== p62 S351A knock-in versus wild-type p62 in autophagy-competent mouse liver cytoplasm ==

The p62 S351A knock-in removes a phosphorylation site that strengthens p62 binding to KEAP1. Here both groups carry floxed Atg7 without Cre, so autophagy is intact and p62 bodies are normally cleared. Cytoplasmic liver extracts were compared.

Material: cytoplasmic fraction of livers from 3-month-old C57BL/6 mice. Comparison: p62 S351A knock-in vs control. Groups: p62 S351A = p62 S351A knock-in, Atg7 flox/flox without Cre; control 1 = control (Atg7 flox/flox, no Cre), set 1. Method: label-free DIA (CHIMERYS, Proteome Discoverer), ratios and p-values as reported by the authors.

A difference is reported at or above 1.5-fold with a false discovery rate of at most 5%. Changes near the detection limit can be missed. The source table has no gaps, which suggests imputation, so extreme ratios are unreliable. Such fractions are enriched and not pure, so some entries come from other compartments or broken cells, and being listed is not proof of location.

Of 6607 proteins tested, 1 was higher and none lower in “p62 S351A” than in “control 1”.

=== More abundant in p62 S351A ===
  Blvrb – Flavin reductase (NADPH)  1.7x, q=0.0003

Flavin reductase (Blvrb) is the one protein raised past the threshold, by a small amount (1.7-fold). Median changes across all location groups stay near zero, suggesting that with working autophagy the mutation has little effect on the liver cytoplasmic proteome.